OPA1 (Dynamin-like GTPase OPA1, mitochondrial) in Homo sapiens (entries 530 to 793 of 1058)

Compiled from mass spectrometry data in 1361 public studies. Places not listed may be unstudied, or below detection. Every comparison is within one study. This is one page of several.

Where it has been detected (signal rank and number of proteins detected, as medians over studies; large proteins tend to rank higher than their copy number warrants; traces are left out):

brain microvascular endothelial cells; rank 1400 of 4900 (5 studies, 1100 to 2600)
hepatocyte-like cells; rank 1100 of 3300 (1 study)
HSC-6 cells; rank 1100 of 3200 (1 study)
Tig120 fibroblasts; rank 1200 of 3500 (1 study)
NCI-H660 cells; rank 2000 of 9500 (1 study)
ReN-derived astrocytes; rank 980 of 2300 (1 study)
colon organoids; rank 1200 of 3300 (3 studies, 690 to 1800)
HUVEC; rank 1600 of 6500 (5 studies, 1000 to 2800)
NCI-H838 cells; rank 1100 of 3100 (1 study)
cartilage chondrocytes; rank 1100 of 3100 (1 study)
SK-OV-3 cells; rank 1400 of 4400 (4 studies, 1100 to 1800)
DAOY cells; rank 1600 of 5900 (2 studies, 1200 to 2000)
N/TERT keratinocytes; rank 1400 of 4700 (1 study)
alveolar type 2 epithelial cells; rank 1100 of 2600 (1 study)
skin organoid epidermis; rank 1700 of 7100 (1 study)
ARPE-19 cells; rank 1700 of 6600 (2 studies, 710 to 2600)
H441 cells; rank 1800 of 7600 (3 studies, 860 to 2100)
MOLM-13 cells; rank 1400 of 4800 (4 studies, 960 to 1900)
sperm; rank 1400 of 4500 (6 studies, 740 to 1700)
breast; rank 1100 of 2600 (3 studies, 930 to 1500)
LOUCY cells; rank 1300 of 3600 (1 study)
A549 cells (Homo sapiens with Influenza B virus); rank 1500 of 5300 (1 study)
SK-N-SH cells (Homo sapiens with West Nile virus); rank 1200 of 3200 (1 study)
oral squamous cell carcinoma; rank 1400 of 4600 (1 study)
liver metastasis; rank 1800 of 7000 (1 study)
T cells; rank 1300 of 3900 (6 studies, 620 to 1800)
HSB-2 cells; rank 1200 of 3300 (1 study)
A2780 cells; rank 1800 of 7300 (3 studies, 1500 to 2800)
T-REx-293 cells; rank 1800 of 7100 (2 studies, 1400 to 2200)
THP-1 macrophages (Homo sapiens with Vaccinia virus); rank 1800 of 7200 (1 study)
microglia; rank 1800 of 7200 (1 study)
NCH82 cells; rank 1100 of 2600 (1 study)
PEER cells; rank 1200 of 3400 (1 study)
OE33 cells; rank 1400 of 4600 (2 studies, 1300 to 1600)
Capan-2 cells; rank 1300 of 3700 (2 studies, 880 to 1700)
placenta; rank 1100 of 2500 (1 study)
HEL cells; rank 1600 of 5500 (1 study)
AML blasts; rank 1600 of 5800 (2 studies, 690 to 2600)
CD8+ CAR-T cells; rank 1700 of 6400 (1 study)
CCRF-CEM cells; rank 1300 of 3600 (1 study)
honeycomb cyst airway; rank 1300 of 3500 (1 study)
bone marrow mesenchymal stromal cells; rank 1500 of 4800 (2 studies, 1300 to 1700)
H4 neuroglioma cells; rank 1300 of 3500 (1 study)
iPSC-derived endothelial cells; rank 1800 of 6700 (1 study)
HepG2 cells; rank 1700 of 5800 (21 studies, middle half 1100 to 2000)
ALL-SIL cells; rank 1300 of 3300 (1 study)
SK-BR-3 cells; rank 1600 of 5600 (3 studies, 180 to 1800)
22Rv1 cells; rank 1600 of 5600 (6 studies, 910 to 2800)
limbal epithelial stem cells; rank 1400 of 4100 (1 study)
meninges; rank 1200 of 2800 (2 studies, 300 to 2000)
HepaRG cells; rank 1000 of 2200 (3 studies, 640 to 1300)
SK-MEL-147 cells; rank 2000 of 8000 (1 study)
trophectoderm-like cells; rank 2100 of 8600 (1 study)
epithelial cells; rank 1200 of 2900 (1 study)
WPMY-1 cells; rank 1200 of 3100 (1 study)
LUHMES cells; rank 1500 of 4700 (2 studies, 1400 to 1600)
MDA-MB-415 cells; rank 1400 of 4000 (1 study)
A549-ACE2 cells; rank 1700 of 5700 (3 studies, 650 to 2400)
KARPAS-45 cells; rank 1300 of 3400 (1 study)
JHOC-5 cells; rank 1900 of 6900 (2 studies, 1700 to 2100)
dermal fibroblasts; rank 1700 of 5300 (10 studies, middle half 1400 to 2200)
AGS cells; rank 1600 of 5300 (3 studies, 1500 to 3000)
BJ-5ta cells; rank 1800 of 6400 (1 study)
A549-ACE2 cells (Homo sapiens with Severe acute respiratory syndrome coronavirus 2); rank 1700 of 5700 (3 studies, 770 to 2500)
iPSC-derived midbrain dopaminergic neurons; rank 1900 of 6800 (2 studies, 1100 to 2700)
SK-N-SH cells (Homo sapiens with Japanese encephalitis virus); rank 1300 of 3200 (1 study)
monocytes; rank 1200 of 2900 (4 studies, 1100 to 1500)
HPB-ALL cells; rank 1300 of 3200 (1 study)
hepatic progenitor cells; rank 1300 of 3400 (1 study)
cholangiocytes; rank 2000 of 7500 (1 study)
Jurkat cells; rank 1800 of 6300 (16 studies, middle half 1700 to 2600)
umbilical vein endothelial cells; rank 1700 of 5600 (4 studies, 97 to 3000)
ES-2 cells; rank 1600 of 4800 (1 study)
telencephalic organoids; rank 1800 of 5900 (1 study)
medulla oblongata; rank 1300 of 2900 (1 study)
A1847 cells; rank 1500 of 4400 (1 study)
skin fibroblasts; rank 1500 of 3900 (8 studies, middle half 1300 to 1900)
EGI-1 cells; rank 1800 of 5800 (1 study)
colorectal adenoma; rank 1700 of 5200 (2 studies, 870 to 2500)
neural stem cells; rank 2200 of 8400 (2 studies, 1900 to 2400)
lung; rank 1500 of 4000 (8 studies, middle half 1100 to 1600)
SK-HEP-1 cells; rank 1400 of 3600 (1 study)
ChiPS4 cells; rank 1500 of 3900 (1 study)
high-grade glioma; rank 1400 of 3500 (2 studies, 1300 to 1500)
internal thoracic artery endothelial cells; rank 1300 of 3000 (1 study)
dermal lymphatic endothelial cells; rank 1600 of 4600 (1 study)
HEK293 Flp-In cells; rank 2200 of 8400 (1 study)
THP-1 cells (Homo sapiens with Mycobacterium marinum); rank 1300 of 3100 (1 study)
bone marrow stromal stem cells; rank 1500 of 3700 (1 study)
bone marrow mesenchymal progenitor cells; rank 1400 of 3500 (1 study)
MO3.13 cells; rank 1200 of 2400 (2 studies, 700 to 1700)
articular chondrocytes; rank 2000 of 7200 (1 study)
SQ20B cells; rank 1400 of 3200 (1 study)
HPDE cells; rank 1200 of 2500 (1 study)
pancreatic β-like cell spheroids; rank 1200 of 2400 (1 study)
SK-N-BE(2)-C cells; rank 1700 of 4700 (1 study)
primary hepatocytes; rank 1800 of 5400 (2 studies, 1700 to 1900)
SUP-T1 cells; rank 1400 of 3100 (1 study)
intestinal organoid monolayers (Homo sapiens with microbial community); rank 1900 of 6300 (1 study)
RPTEC/TERT1 cells; rank 1400 of 3300 (2 studies, 1100 to 1800)
DU145 cells; rank 1900 of 6200 (2 studies, 1600 to 2300)
intermediate monocytes; rank 1600 of 4100 (1 study)
HEK293T cells; rank 1800 of 5500 (40 studies, middle half 1500 to 2400)
H460 cells; rank 1700 of 4800 (2 studies, 1500 to 1900)
amniotic fluid cells; rank 1300 of 2700 (1 study)
cardiac microtissue; rank 1400 of 3300 (1 study)
kidney organoids; rank 1600 of 4200 (1 study)
A375R cells; rank 1900 of 5600 (1 study)
podocytes; rank 1300 of 2700 (2 studies, 1100 to 1500)
monocytes (Homo sapiens with Zika virus); rank 1300 of 2800 (1 study)
Burkitt lymphoma tumor; rank 1700 of 4900 (1 study)
KGN cells; rank 1600 of 4100 (3 studies, 920 to 2100)
Flp-In 293 cells; rank 2200 of 7700 (1 study)
gastric tumor tissue; rank 980 of 1500 (1 study)
sonicate fluid; rank 1300 of 2700 (1 study)
astrocytes; rank 1600 of 4000 (3 studies, 440 to 2100)
pelvis; rank 1900 of 5400 (1 study)
cortical plate; rank 1300 of 2600 (1 study)
RD cells (Homo sapiens with Enterovirus A71); rank 1300 of 2600 (1 study)
HepAD38 cells; rank 1700 of 4400 (1 study)
urinary bladder; rank 1700 of 4600 (1 study)
Hs 766T cells; rank 1300 of 2400 (2 studies, 1200 to 1300)
3D bone model; rank 1500 of 3300 (1 study)
skin; rank 1600 of 3600 (8 studies, middle half 1400 to 1900)
pelvis bone marrow; rank 1900 of 5500 (1 study)
SCC61 cells; rank 1500 of 3300 (1 study)
blood neutrophils; rank 1600 of 3800 (7 studies, 220 to 2400)
H226 cells; rank 1500 of 3100 (1 study)
A375 cells; rank 2000 of 5900 (12 studies, middle half 1700 to 2500)
macrophages; rank 1600 of 3600 (2 studies, 1300 to 1900)
vertebra; rank 2000 of 5700 (1 study)
stem cell-derived islets; rank 1800 of 4700 (1 study)
neural stem cell spheroids; rank 1400 of 2600 (1 study)
Caki-1 cells; rank 1500 of 3400 (1 study)
HFF-1 cells; rank 1800 of 4700 (4 studies, 1200 to 2300)
AC16 cells; rank 2100 of 6500 (2 studies, 1700 to 2500)
NCI-H2030 cells; rank 2000 of 5600 (2 studies, 1700 to 2300)
blood platelets; rank 1200 of 1900 (3 studies, 480 to 1300)
jejunal mucosa; rank 2100 of 6400 (1 study)
CFPAC-1 cells; rank 1200 of 2200 (2 studies, 1200 to 1300)
carotid atherosclerotic plaque; rank 1800 of 4400 (1 study)
pluripotent stem cells; rank 2000 of 5600 (1 study)
mature monocyte-derived dendritic cells; rank 1600 of 3800 (1 study)
OCI cells; rank 1400 of 2900 (1 study)
HBEC3-KT cells; rank 1800 of 4600 (1 study)
gastric tumor tissue immune cells; rank 1100 of 1600 (1 study)
melanoma; rank 2300 of 7300 (3 studies, 770 to 5000)
HMEC-1 cells; rank 1600 of 3300 (1 study)
PL45 cells; rank 1400 of 2500 (1 study)
kidney endothelial cells; rank 2500 of 8500 (1 study)
blood outgrowth endothelial cells; rank 2500 of 8300 (1 study)
femoral artery; rank 1700 of 3600 (1 study)
liver endothelial cells; rank 2500 of 8400 (1 study)
aortic endothelial cells; rank 2200 of 6100 (2 studies, 1600 to 2700)
OVCAR-8 cells; rank 2200 of 6300 (2 studies, 1900 to 2500)
lung endothelial cells; rank 2600 of 8500 (1 study)
fibroblastic foci; rank 1400 of 2700 (1 study)
intrahepatic cholangiocarcinoma cell lines; rank 1400 of 2700 (1 study)
tonsil; rank 2000 of 5000 (1 study)
LPS141 cells; rank 2300 of 6600 (1 study)
SNU-387 cells; rank 2200 of 6300 (2 studies, 2100 to 2300)
umbilical cord blood; rank 1300 of 2200 (1 study)
JSQ-3 cells; rank 1600 of 3300 (1 study)
brainstem organoids; rank 1500 of 3000 (1 study)
epidermis; rank 1300 of 2300 (3 studies, 1300 to 1600)
epithelium overlying fibroblastic foci; rank 1400 of 2500 (1 study)
mature monocyte-derived dendritic cells (Homo sapiens with human herpesvirus 1); rank 1700 of 3800 (1 study)
RMG-1 cells; rank 1400 of 2500 (1 study)
exocrine pancreas parenchyma; rank 1400 of 2500 (1 study)
low-density neutrophils; rank 1600 of 3200 (1 study)
prostate tumor orthograft (Homo sapiens with Mus musculus); rank 1500 of 2700 (1 study)
vertebra bone marrow; rank 2100 of 5400 (1 study)
brain endothelial cells; rank 2600 of 8500 (1 study)
CD8+ T cell clones; rank 1500 of 2800 (1 study)
HFF cells infected with parasites (Toxoplasma gondii with Homo sapiens); rank 1800 of 4000 (1 study)
blood; rank 1700 of 3400 (1 study)
cardiac endothelial cells; rank 2700 of 8400 (1 study)
myotubes; rank 1500 of 2500 (3 studies, 1200 to 2200)
thyroid; rank 1300 of 1900 (3 studies, 1000 to 1400)
ACH-3P cells; rank 1500 of 2600 (1 study)
IGROV1 cells; rank 2100 of 5200 (1 study)
prostate; rank 1500 of 2500 (3 studies, 1300 to 1700)
brain organoids (Homo sapiens with Oropouche virus); rank 2100 of 5200 (1 study)
monocyte-derived mature dendritic cells (Homo sapiens with Human alphaherpesvirus 1); rank 1800 of 3900 (1 study)
dental pulp stem cells; rank 2000 of 4400 (1 study)
RPE1 cells; rank 1800 of 3800 (4 studies, 950 to 1900)
C1R cells; rank 1400 of 2200 (1 study)
trophectoderm stem cells; rank 1600 of 3000 (1 study)
C3A cells; rank 1700 of 3400 (1 study)
CHLA-266 cells; rank 1600 of 2700 (1 study)
LM3 cells; rank 2200 of 5300 (1 study)
ACHN cells; rank 1800 of 3400 (1 study)
small airway; rank 1500 of 2600 (1 study)
ascending colon; rank 1400 of 2300 (1 study)
IMR-32 cells; rank 1700 of 3200 (1 study)
coronary artery endothelial cells; rank 1900 of 3900 (4 studies, 1300 to 2200)
olfactory mucosa; rank 1800 of 3300 (1 study)
NBL-S cells; rank 1900 of 3900 (1 study)
monocyte-derived mature dendritic cells (Homo sapiens with Human alphaherpesvirus 2); rank 1900 of 3900 (1 study)
endothelial colony forming cells; rank 2800 of 8300 (1 study)
IMR-90 cells; rank 2700 of 7500 (1 study)
A549-ACE2 cells (Homo sapiens with Severe acute respiratory syndrome-related coronavirus); rank 2300 of 5700 (1 study)
HEK293A cells; rank 2000 of 4400 (1 study)
HGEK-16 gingival keratinocytes; rank 1700 of 3100 (1 study)
Caki-2 cells; rank 1800 of 3300 (1 study)
teratoma; rank 1800 of 3400 (1 study)
meibomian gland carcinoma cells; rank 1900 of 3800 (1 study)
head and neck squamous cell carcinoma tumor; rank 3000 of 9200 (1 study)
skull; rank 2000 of 4200 (2 studies, 1800 to 2300)
NCI-H1650 cells; rank 1800 of 3300 (1 study)
monocyte-derived mature dendritic cells; rank 2000 of 3900 (1 study)
ECRF24 cells; rank 1800 of 3300 (1 study)
786-O cells; rank 1500 of 2200 (1 study)
HFF-1 cells (Homo sapiens with Monkeypox virus); rank 1800 of 3000 (1 study)
dermis; rank 1600 of 2500 (2 studies, 1600 to 1700)
NLF cells; rank 1900 of 3600 (1 study)
HGEK-16 gingival keratinocytes (Homo sapiens with Aggregatibacter actinomycetemcomitans); rank 1900 of 3300 (1 study)
UMRC-2 cells; rank 1600 of 2400 (1 study)
HGEK-16 gingival keratinocytes (Homo sapiens with Aggregatibacter aphrophilus); rank 1900 of 3300 (1 study)
2102Ep cells; rank 1900 of 3200 (1 study)
esophageal epithelium; rank 1600 of 2500 (1 study)
diffuse intrinsic pontine glioma cells; rank 1900 of 3300 (1 study)
neutrophils; rank 1900 of 3200 (3 studies, 1700 to 2300)
intracellular in epithelial cells (Pseudomonas aeruginosa with Homo sapiens); rank 2200 of 4200 (1 study)
skull bone marrow; rank 2200 of 4300 (1 study)
jejunal enteroids; rank 2800 of 6700 (1 study)
WM-266-4 cells; rank 1700 of 2500 (1 study)
HGEK-16 gingival keratinocytes (Homo sapiens with Aggregatibacter aphrophilus with Aggregatibacter actinomycetemcomitans); rank 2000 of 3300 (1 study)
frontal lobe; rank 1900 of 3000 (1 study)
cardiac fibroblasts; rank 2000 of 3200 (2 studies, 1600 to 2300)
HCT-15 cells; rank 2700 of 5900 (2 studies, 1800 to 3500)
cytotrophoblast progenitor cells; rank 1900 of 2900 (1 study)
ventricular zone; rank 1800 of 2600 (1 study)
VL-17A cells; rank 2800 of 6100 (1 study)
rectal cancer; rank 2300 of 4000 (1 study)
exocrine pancreas; rank 2800 of 5800 (2 studies, 2700 to 2900)
BeWo b30 cells; rank 2400 of 4000 (1 study)
Huh7 xenograft tumor (Homo sapiens with Mus musculus); rank 2500 of 4400 (1 study)
mature monocyte-derived dendritic cells (Homo sapiens with human herpesvirus 2); rank 2400 of 3800 (1 study)
colon cancer cells; rank 3200 of 6100 (1 study)
choroid plexus organoids; rank 3300 of 6300 (1 study)
EA.hy926 cells; rank 3700 of 7900 (2 studies, 2900 to 4400)
aortic smooth muscle cells; rank 3100 of 5300 (1 study)
coronary artery smooth muscle cells; rank 2600 of 3800 (1 study)
mammary xenograft tumor (Homo sapiens with Mus musculus); rank 5800 of 8300 (1 study)

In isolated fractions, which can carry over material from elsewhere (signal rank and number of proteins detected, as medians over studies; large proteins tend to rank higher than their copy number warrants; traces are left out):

PC-3 cells, membranes; rank 39 of 4600 (1 study)
SH-SY5Y cells, mitochondria; rank 34 of 3000 (1 study)
cerebral cortex, synaptoneurosomes; rank 85 of 5400 (1 study)
U2OS cells, mitochondria; rank 72 of 2100 (1 study)
K562 cells, mitochondria; rank 100 of 3100 (1 study)
retinal pigment epithelium, mitochondria-enriched fraction; rank 130 of 4100 (1 study)
angular gyrus, sarkosyl-insoluble fraction; rank 200 of 7500 (1 study)
angular gyrus, Sarkosyl-soluble fraction; rank 150 of 4000 (1 study)
iPSC-derived cortical neurons, insoluble fraction; rank 140 of 3200 (1 study)
SUM159PT cells, lipid droplets; rank 68 of 620 (1 study)
HCT116 cells, mitochondria; rank 120 of 1900 (2 studies, 81 to 170)
myeloma cell lines, cell surface; rank 86 of 850 (1 study)
fibroblasts, organelles; rank 240 of 6700 (1 study)
metastatic melanoma tissue, extracellular vesicles; rank 240 of 6000 (1 study)
spinal cord, synaptoneurosomes; rank 240 of 5500 (1 study)
cerebral cortex, synaptosomes; rank 100 of 840 (1 study)
SHEP21N cells, membranes; rank 200 of 3200 (1 study)
fibroblasts, organelles (Homo sapiens with Murine respirovirus); rank 300 of 6700 (1 study)
substantia nigra pars compacta, neuromelanin granules; rank 130 of 1200 (1 study)